Scopoletin

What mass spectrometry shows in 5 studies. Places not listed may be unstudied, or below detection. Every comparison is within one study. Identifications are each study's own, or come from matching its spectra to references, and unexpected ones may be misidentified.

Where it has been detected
- inflorescence (Arabidopsis thaliana) | 1 study
- leaf (Arabidopsis thaliana) | 1 study
- root (Arabidopsis thaliana) | 1 study
- jejunum lumen (Homo sapiens) | 1 study
- intestinal lumen (Homo sapiens) | 1 study
- stool (Homo sapiens) | 1 study
- leaf (Oryza sativa) | 1 study
- fruit (Prunus armeniaca) | 1 study